PA14_57540, Putative cytochrome c1 in Pseudomonas aeruginosa

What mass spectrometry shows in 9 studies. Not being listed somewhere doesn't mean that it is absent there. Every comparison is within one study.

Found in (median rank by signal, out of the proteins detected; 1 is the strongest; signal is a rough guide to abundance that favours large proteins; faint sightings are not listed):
cultured cells — rank 190 of 2500 (8 studies, middle half 140 to 330)
pellicle biofilm — rank 660 of 1800 (1 study)

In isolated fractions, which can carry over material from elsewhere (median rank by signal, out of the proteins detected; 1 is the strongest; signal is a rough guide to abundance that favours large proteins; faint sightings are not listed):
cultured cells, polyphosphate granule-enriched pellet — rank 150 of 720 (1 study)

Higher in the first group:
6 h vs 1 h of growth — Pseudomonas aeruginosa PA14 liquid cultures — 1.5-fold (n=4)